**Caenorhabditis elegans aldo-1 Fructose-bisphosphate aldolase 1 [P54216]**

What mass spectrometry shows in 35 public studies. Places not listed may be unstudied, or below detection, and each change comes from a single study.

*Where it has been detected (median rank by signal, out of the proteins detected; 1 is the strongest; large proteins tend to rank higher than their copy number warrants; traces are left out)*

• dauer larva; #16 of 3100 (1 study)
• larva; #57 of 3300 (1 study)
• whole body; #160 of 4700 (11 studies, middle half 120 to 240)
• whole body (Caenorhabditis elegans with Salmonella enterica); #46 of 320 (1 study)
• L4 larva; #170 of 3800 (2 studies, 140 to 200)
• whole organism; #210 of 3800 (7 studies, 56 to 300)
• whole animal; #240 of 4700 (4 studies, 88 to 530)
• whole worm; #160 of 1400 (1 study)
• gravid adult; #300 of 3400 (1 study)
• young adult; #290 of 3000 (4 studies, 110 to 420)
• adult worm; #280 of 2100 (1 study)
• gonad; #540 of 2500 (1 study)
• embryo; #1000 of 1900 (1 study)

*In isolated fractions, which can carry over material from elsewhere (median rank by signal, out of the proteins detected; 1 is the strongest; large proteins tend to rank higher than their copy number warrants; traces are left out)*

• whole-animal lysate, soluble fraction; #23 of 4000 (1 study)
• whole-animal lysate, insoluble fraction; #100 of 2700 (1 study)
• whole animal, insoluble fraction; #140 of 3900 (1 study)
• larva, soluble fraction; #130 of 790 (1 study)
• whole animal, polysomes; #290 of 2900 (1 study)
• L4 larva, mitochondria; #660 of 5900 (1 study)

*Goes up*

• single whole adult Caenorhabditis elegans worms | adult day 5 vs adult day 1 | 1.6x (n=11)
• whole adult C. elegans worms | daf-2(e1370) vs wild type, both at day 15 of adulthood | 2.4x (n=4)
• whole day 5 adult Caenorhabditis elegans worms | rpn-6 RNAi vs empty vector RNAi | 2.3x (n=3)

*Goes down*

• single whole adult Caenorhabditis elegans worms | adult day 10 vs adult day 5 | 1.9x (n=10)
• insoluble protein aggregates from Caenorhabditis elegans | day 6 vs day 0, wild type | 2.9x (n=3)
• insoluble fraction of lysate from non-synchronized hsp-17 deletion Caenorhabditis elegans heated at 37 °C | added Hsp16.2 vs no added chaperone | 1.5x (n=4)
• whole adult C. elegans worms | day 15 vs day 1 of adulthood, wild type | 3.7x (n=4)
• whole 4-day-old adult Caenorhabditis elegans EG1285 unc-47p::GFP GABAergic reporter worms | 200 µg/mL silica nanoparticles vs water mock control | 1.6x (n=6)

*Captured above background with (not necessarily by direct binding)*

• antiserum co-immunoprecipitations from lysate of mixed-stage Caenorhabditis elegans worms | Hsp16.2 pull-down vs pre-immune serum control, at 20 °C | 5.1x (n=3)
• antiserum co-immunoprecipitations from lysate of mixed-stage Caenorhabditis elegans worms | Hsp16.2 pull-down vs pre-immune serum control, at 37 °C | 4.2x (n=3)